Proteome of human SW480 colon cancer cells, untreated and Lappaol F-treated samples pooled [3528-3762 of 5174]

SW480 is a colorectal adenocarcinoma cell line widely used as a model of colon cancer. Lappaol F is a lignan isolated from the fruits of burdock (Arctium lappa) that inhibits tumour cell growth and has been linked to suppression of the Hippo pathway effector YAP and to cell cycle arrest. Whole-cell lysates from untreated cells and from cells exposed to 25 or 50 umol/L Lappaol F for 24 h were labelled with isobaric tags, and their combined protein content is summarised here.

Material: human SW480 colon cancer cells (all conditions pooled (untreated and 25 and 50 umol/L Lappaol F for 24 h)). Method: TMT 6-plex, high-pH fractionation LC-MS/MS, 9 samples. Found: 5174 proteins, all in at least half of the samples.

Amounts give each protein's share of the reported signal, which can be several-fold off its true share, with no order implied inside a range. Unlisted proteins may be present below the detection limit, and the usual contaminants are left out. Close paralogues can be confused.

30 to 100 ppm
* ABLIM1, Actin-binding LIM protein 1 [O14639]
* ACAD8, Isobutyryl-CoA dehydrogenase, mitochondrial [Q9UKU7]
* AKAP11, A-kinase anchor protein 11 [Q9UKA4]
* AMBRA1, Activating molecule in BECN1-regulated autophagy protein 1 [Q9C0C7]
* ANKRD50, Ankyrin repeat domain-containing protein 50 [Q9ULJ7]
* ANKRD52, Serine/threonine-protein phosphatase 6 regulatory ankyrin repeat subunit C [Q8NB46]
* ANKRD54, Ankyrin repeat domain-containing protein 54 [Q6NXT1]
* ARHGEF12, Rho guanine nucleotide exchange factor 12 [Q9NZN5]
* ARHGEF18, Rho guanine nucleotide exchange factor 18 [Q6ZSZ5]
* ARL6IP6, ADP-ribosylation factor-like protein 6-interacting protein 6 [Q8N6S5]
* ARMC1, Armadillo repeat-containing protein 1 [Q9NVT9]
* ARMCX3, Armadillo repeat-containing X-linked protein 3 [Q9UH62]
* ATG16L1, Autophagy-related protein 16-1 [Q676U5]
* ATL3, Atlastin-3 [Q6DD88]
* ATP6AP1, V-type proton ATPase subunit S1 [Q15904]
* BABAM1, BRISC and BRCA1-A complex member 1 [Q9NWV8]
* BAG4, BAG family molecular chaperone regulator 4 [O95429]
* BAG5, BAG family molecular chaperone regulator 5 [Q9UL15]
* BCKDHB, 2-oxoisovalerate dehydrogenase subunit beta, mitochondrial [P21953]
* C11orf98, Uncharacterized protein C11orf98 [E9PRG8]
* CAAP1, Caspase activity and apoptosis inhibitor 1 [Q9H8G2]
* CALCOCO1, Calcium-binding and coiled-coil domain-containing protein 1 [Q9P1Z2]
* CARD19, Caspase recruitment domain-containing protein 19 [Q96LW7]
* CCDC59, Thyroid transcription factor 1-associated protein 26 [Q9P031]
* CD81, CD81 antigen [P60033]
* CDK7, Cyclin-dependent kinase 7 [P50613]
* CDKN2AIP, CDKN2A-interacting protein [Q9NXV6]
* CEP78, Centrosomal protein of 78 kDa [Q5JTW2]
* CFDP1, Craniofacial development protein 1 [Q9UEE9]
* CHCHD1, Small ribosomal subunit protein mS37 [Q96BP2]
* CKS1B, Cyclin-dependent kinases regulatory subunit 1 [P61024]
* CLP1, Polyribonucleotide 5'-hydroxyl-kinase Clp1 [Q92989]
* CNOT11, CCR4-NOT transcription complex subunit 11 [Q9UKZ1]
* COG7, Conserved oligomeric Golgi complex subunit 7 [P83436]
* COL1A1, Collagen alpha-1(I) chain [P02452]
* COMMD4, COMM domain-containing protein 4 [Q9H0A8]
* CRIP2, Cysteine-rich protein 2 [P52943]
* CTSC, Dipeptidyl peptidase 1 [P53634]
* CTTNBP2NL, CTTNBP2 N-terminal-like protein [Q9P2B4]
* CXorf38, Uncharacterized protein CXorf38 [Q8TB03]
* CYB5A, Cytochrome b5 [P00167]
* DBT, Lipoamide acyltransferase component of branched-chain alpha-keto acid dehydrogenase complex, mitochondrial [P11182]
* DDX28, Probable ATP-dependent RNA helicase DDX28 [Q9NUL7]
* DDX49, Probable ATP-dependent RNA helicase DDX49 [Q9Y6V7]
* DENND10/DENND10P1, DENN domain-containing protein 10 [Q8TCE6]
* DHX33, ATP-dependent RNA helicase DHX33 [Q9H6R0]
* DNAJB12, DnaJ homolog subfamily B member 12 [Q9NXW2]
* DNAJC10, DnaJ homolog subfamily C member 10 [Q8IXB1]
* DNAJC16, DnaJ homolog subfamily C member 16 [Q9Y2G8]
* DPP7, Dipeptidyl peptidase 2 [Q9UHL4]
* DSC2, Desmocollin-2 [Q02487]
* DSCC1, Sister chromatid cohesion protein DCC1 [Q9BVC3]
* DSN1, Kinetochore-associated protein DSN1 homolog [Q9H410]
* DUS1L, tRNA-dihydrouridine(16/17) synthase [NAD(P)(+)]-like [Q6P1R4]
* DUSP12, Dual specificity protein phosphatase 12 [Q9UNI6]
* DUSP3, Dual specificity protein phosphatase 3 [P51452]
* EIF4A2, Eukaryotic initiation factor 4A-II [Q14240]
* ELMO3, Engulfment and cell motility protein 3 [Q96BJ8]
* ERGIC3, Endoplasmic reticulum-Golgi intermediate compartment protein 3 [Q9Y282]
* ERI3, ERI1 exoribonuclease 3 [O43414]
* EXOC6, Exocyst complex component 6 [Q8TAG9]
* EXOSC3, Exosome complex component RRP40 [Q9NQT5]
* FAM133B/FAM133A, Protein FAM133B [Q5BKY9]
* FAM83D, Protein FAM83D [Q9H4H8]
* FAM83G, Protein FAM83G [A6ND36]
* FASTKD2, FAST kinase domain-containing protein 2, mitochondrial [Q9NYY8]
* FBXO11, F-box only protein 11 [Q86XK2]
* FLOT1, Flotillin-1 [O75955]
* FLYWCH2, FLYWCH family member 2 [Q96CP2]
* FNDC3A, Fibronectin type-III domain-containing protein 3A [Q9Y2H6]
* FOXRED1, FAD-dependent oxidoreductase domain-containing protein 1 [Q96CU9]
* GALNT10, Polypeptide N-acetylgalactosaminyltransferase 10 [Q86SR1]
* GGA3, ADP-ribosylation factor-binding protein GGA3 [Q9NZ52]
* GGPS1, Geranylgeranyl pyrophosphate synthase [O95749]
* GIT2, ARF GTPase-activating protein GIT2 [Q14161]
* GM2A, Ganglioside GM2 activator [P17900]
* GMPR, GMP reductase 1 [P36959]
* GOLIM4, Golgi integral membrane protein 4 [O00461]
* GPC4, Glypican-4 [O75487]
* GPN3, GPN-loop GTPase 3 [Q9UHW5]
* GPRIN1, G protein-regulated inducer of neurite outgrowth 1 [Q7Z2K8]
* GSE1, Genetic suppressor element 1 [Q14687]
* GSTT2B/GSTT2, Glutathione S-transferase theta-2B [P0CG30]
* HACD3, Very-long-chain (3R)-3-hydroxyacyl-CoA dehydratase 3 [Q9P035]
* HAUS2, HAUS augmin-like complex subunit 2 [Q9NVX0]
* HECTD3, E3 ubiquitin-protein ligase HECTD3 [Q5T447]
* HEMK2, Methyltransferase HEMK2 [Q9Y5N5]
* HERC1, Probable E3 ubiquitin-protein ligase HERC1 [Q15751]
* HID1, Protein HID1 [Q8IV36]
* HS1BP3, HCLS1-binding protein 3 [Q53T59]
* IFT27, Intraflagellar transport protein 27 homolog [Q9BW83]
* IGFBP2, Insulin-like growth factor-binding protein 2 [P18065]
* IKBKB, Inhibitor of nuclear factor kappa-B kinase subunit beta [O14920]
* INTS14, Integrator complex subunit 14 [Q96SY0]
* INTS7, Integrator complex subunit 7 [Q9NVH2]
* ISG15, Ubiquitin-like protein ISG15 [P05161]
* JUND, Transcription factor JunD [P17535]
* KDSR, 3-ketodihydrosphingosine reductase [Q06136]
* KGD4, Alpha-ketoglutarate dehydrogenase component 4 [P82909]
* KIF3B, Kinesin-like protein KIF3B [O15066]
* KLF16, Krueppel-like factor 16 [Q9BXK1]
* KPNA4, Importin subunit alpha-3 [O00629]
* LAMTOR3, Ragulator complex protein LAMTOR3 [Q9UHA4]
* LEMD2, LEM domain-containing protein 2 [Q8NC56]
* LIN7C, Protein lin-7 homolog C [Q9NUP9]
* MAEA, E3 ubiquitin-protein transferase MAEA [Q7L5Y9]
* MAN2B1, Lysosomal alpha-mannosidase [O00754]
* MAOA, Amine oxidase [flavin-containing] A [P21397]
* MAVS, Mitochondrial antiviral-signaling protein [Q7Z434]
* MCM3AP, Germinal-center associated nuclear protein [O60318]
* MCRIP1, Mapk-regulated corepressor-interacting protein 1 [C9JLW8]
* MED27, Mediator of RNA polymerase II transcription subunit 27 [Q6P2C8]
* METTL26, Methyltransferase-like 26 [Q96S19]
* MIA2/CTAGE6/CTAGE15, Melanoma inhibitory activity protein 2 [Q96PC5]
* MMAB, Corrinoid adenosyltransferase MMAB [Q96EY8]
* MND1, Meiotic nuclear division protein 1 homolog [Q9BWT6]
* MOB4, MOB-like protein phocein [Q9Y3A3]
* MPP1, 55 kDa erythrocyte membrane protein [Q00013]
* MRE11, Double-strand break repair protein MRE11 [P49959]
* MRPL23, Large ribosomal subunit protein uL23m [Q16540]
* MRS2, Magnesium transporter MRS2 homolog, mitochondrial [Q9HD23]
* MTFMT, Methionyl-tRNA formyltransferase, mitochondrial [Q96DP5]
* NAA30, N-alpha-acetyltransferase 30 [Q147X3]
* NAF1, H/ACA ribonucleoprotein complex non-core subunit NAF1 [Q96HR8]
* NARF, Nuclear prelamin A recognition factor [Q9UHQ1]
* NDE1, Nuclear distribution protein nudE homolog 1 [Q9NXR1]
* NDUFA12, NADH dehydrogenase [ubiquinone] 1 alpha subcomplex subunit 12 [Q9UI09]
* NDUFS6, NADH dehydrogenase [ubiquinone] iron-sulfur protein 6, mitochondrial [O75380]
* NECAP2, Adaptin ear-binding coat-associated protein 2 [Q9NVZ3]
* NME7, Nucleoside diphosphate kinase homolog 7 [Q9Y5B8]
* NRF1, Nuclear respiratory factor 1 [Q16656]
* NSMCE3, Non-structural maintenance of chromosomes element 3 homolog [Q96MG7]
* NUDT2, Bis(5'-nucleosyl)-tetraphosphatase [asymmetrical] [P50583]
* NUP42, Nucleoporin NUP42 [O15504]
* OTULIN, Ubiquitin thioesterase otulin [Q96BN8]
* PACS1, Phosphofurin acidic cluster sorting protein 1 [Q6VY07]
* PALM2AKAP2, PALM2-AKAP2 fusion protein [Q9Y2D5]
* PARG, Poly(ADP-ribose) glycohydrolase [Q86W56]
* PCBP4, Poly(rC)-binding protein 4 [P57723]
* PDZD8, PDZ domain-containing protein 8 [Q8NEN9]
* PIK3CB, Phosphatidylinositol 4,5-bisphosphate 3-kinase catalytic subunit beta isoform [P42338]
* PIK3R2, Phosphatidylinositol 3-kinase regulatory subunit beta [O00459]
* PIN4, Peptidyl-prolyl cis-trans isomerase NIMA-interacting 4 [Q9Y237]
* PLEKHF2, Pleckstrin homology domain-containing family F member 2 [Q9H8W4]
* PM20D2, Xaa-Arg dipeptidase [Q8IYS1]
* POLR3E, DNA-directed RNA polymerase III subunit RPC5 [Q9NVU0]
* PPIC, Peptidyl-prolyl cis-trans isomerase C [P45877]
* PPIL2, RING-type E3 ubiquitin-protein ligase PPIL2 [Q13356]
* PPP3R1, Calcineurin subunit B type 1 [P63098]
* PREPL, Prolyl endopeptidase-like [Q4J6C6]
* PRKAR2B, cAMP-dependent protein kinase type II-beta regulatory subunit [P31323]
* PRKCA, Protein kinase C alpha type [P17252]
* PRUNE1, Exopolyphosphatase PRUNE1 [Q86TP1]
* PTTG1IP, Pituitary tumor-transforming gene 1 protein-interacting protein [P53801]
* RAB9A/RAB9B, Ras-related protein Rab-9A [P51151]
* RABEPK, Rab9 effector protein with kelch motifs [Q7Z6M1]
* RABL2B/RABL2A, Rab-like protein 2B [Q9UNT1]
* RANBP6, Ran-binding protein 6 [O60518]
* RARS2, Probable arginine--tRNA ligase, mitochondrial [Q5T160]
* RBPJ/RBPJL, Recombining binding protein suppressor of hairless [Q06330]
* RCC1L, RCC1-like G exchanging factor-like protein [Q96I51]
* RELCH, RAB11-binding protein RELCH [Q9P260]
* RER1, Protein RER1 [O15258]
* REXO4, RNA exonuclease 4 [Q9GZR2]
* RFK, Riboflavin kinase [Q969G6]
* RGPD3/RGPD1/RGPD2, RanBP2-like and GRIP domain-containing protein 3 [A6NKT7]
* RLIG1, RNA ligase 1 [Q8N999]
* RNASEH2B, Ribonuclease H2 subunit B [Q5TBB1]
* RNASET2, Ribonuclease T2 [O00584]
* RNF220, E3 ubiquitin-protein ligase RNF220 [Q5VTB9]
* RNF41, E3 ubiquitin-protein ligase NRDP1 [Q9H4P4]
* RPS6KA4, Ribosomal protein S6 kinase alpha-4 [O75676]
* RRAGA/RRAGB, Ras-related GTP-binding protein A [Q7L523]
* RTKN, Rhotekin [Q9BST9]
* S100A14, Protein S100-A14 [Q9HCY8]
* SCO1, Protein SCO1 homolog, mitochondrial [O75880]
* SEC22A, Vesicle-trafficking protein SEC22a [Q96IW7]
* SEPTIN8, Septin-8 [Q92599]
* SHOC2, Leucine-rich repeat protein SHOC-2 [Q9UQ13]
* SKA2, Spindle and kinetochore-associated protein 2 [Q8WVK7]
* SKI, Ski oncogene [P12755]
* SLC39A14, Metal cation symporter ZIP14 [Q15043]
* SMAD2, Mothers against decapentaplegic homolog 2 [Q15796]
* SMC5, Structural maintenance of chromosomes protein 5 [Q8IY18]
* SMG9, Nonsense-mediated mRNA decay factor SMG9 [Q9H0W8]
* SNIP1, Smad nuclear-interacting protein 1 [Q8TAD8]
* SORT1, Sortilin [Q99523]
* SPC24, Kinetochore protein Spc24 [Q8NBT2]
* SPC25, Kinetochore protein Spc25 [Q9HBM1]
* SRPK2, SRSF protein kinase 2 [P78362]
* STK11IP, Serine/threonine-protein kinase 11-interacting protein [Q8N1F8]
* STK25, Serine/threonine-protein kinase 25 [O00506]
* SUFU, Suppressor of fused homolog [Q9UMX1]
* SYT1, Synaptotagmin-1 [P21579]
* TAF1, Transcription initiation factor TFIID subunit 1 [P21675]
* TANC2, Protein TANC2 [Q9HCD6]
* TARS2, Threonine--tRNA ligase, mitochondrial [Q9BW92]
* TCP11L1, T-complex protein 11-like protein 1 [Q9NUJ3]
* THADA, tRNA (32-2'-O)-methyltransferase regulator THADA [Q6YHU6]
* TIMM10B, Mitochondrial import inner membrane translocase subunit Tim10 B [Q9Y5J6]
* TIMM17A, Mitochondrial import inner membrane translocase subunit Tim17-A [Q99595]
* TIMM21, Mitochondrial import inner membrane translocase subunit Tim21 [Q9BVV7]
* TIMM8B, Mitochondrial import inner membrane translocase subunit Tim8 B [Q9Y5J9]
* TIMP1, Metalloproteinase inhibitor 1 [P01033]
* TMED4, Transmembrane emp24 domain-containing protein 4 [Q7Z7H5]
* TMEM109, Voltage-gated monoatomic cation channel TMEM109 [Q9BVC6]
* TMTC3, Protein O-mannosyl-transferase TMTC3 [Q6ZXV5]
* TMUB1, Transmembrane and ubiquitin-like domain-containing protein 1 [Q9BVT8]
* TOE1, Target of EGR1 protein 1 [Q96GM8]
* TOM1L2, TOM1-like protein 2 [Q6ZVM7]
* TOMM20, Mitochondrial import receptor subunit TOM20 homolog [Q15388]
* TOMM6, Mitochondrial import receptor subunit TOM6 homolog [Q96B49]
* TONSL, Tonsoku-like protein [Q96HA7]
* TPMT, Thiopurine S-methyltransferase [P51580]
* TRIM32, E3 ubiquitin-protein ligase TRIM32 [Q13049]
* TSC22D1/TSC22D2, TSC22 domain family protein 1 [Q15714]
* TTC12, Tetratricopeptide repeat protein 12 [Q9H892]
* TTN, Titin [Q8WZ42]
* UBAC1, Ubiquitin-associated domain-containing protein 1 [Q9BSL1]
* UBE2L6, Ubiquitin/ISG15-conjugating enzyme E2 L6 [O14933]
* UBE2S, Ubiquitin-conjugating enzyme E2 S [Q16763]
* UBQLN2, Ubiquilin-2 [Q9UHD9]
* USP13, Ubiquitin carboxyl-terminal hydrolase 13 [Q92995]
* UXS1, UDP-glucuronic acid decarboxylase 1 [Q8NBZ7]
* UXT, Protein UXT [Q9UBK9]
* VAC14, Protein VAC14 homolog [Q08AM6]
* VPS45, Vacuolar protein sorting-associated protein 45 [Q9NRW7]
* WDR6, tRNA (34-2'-O)-methyltransferase regulator WDR6 [Q9NNW5]
* WIPI2, WD repeat domain phosphoinositide-interacting protein 2 [Q9Y4P8]
* ZC3H8, Zinc finger CCCH domain-containing protein 8 [Q8N5P1]
* ZNF146, Zinc finger protein OZF [Q15072]
* ZNF148, Zinc finger protein 148 [Q9UQR1]
* ZNF330, Zinc finger protein 330 [Q9Y3S2]
* ZNF451, E3 SUMO-protein ligase ZNF451 [Q9Y4E5]
* ZNF706, Zinc finger protein 706 [Q9Y5V0]